# PEPD Peptidase D in Chlorocebus sabaeus [A0A0D9QXB7]

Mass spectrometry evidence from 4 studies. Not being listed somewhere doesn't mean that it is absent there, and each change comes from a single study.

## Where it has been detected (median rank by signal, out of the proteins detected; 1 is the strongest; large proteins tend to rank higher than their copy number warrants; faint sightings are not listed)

- COS-7 cells; no. 1700 of 7900 (1 study)
- Vero E6 cells (Chlorocebus sabaeus with Severe acute respiratory syndrome coronavirus 2); no. 1400 of 4400 (3 studies, 970 to 2200)
- Vero E6 cells; no. 1500 of 5100 (2 studies, 1200 to 1800)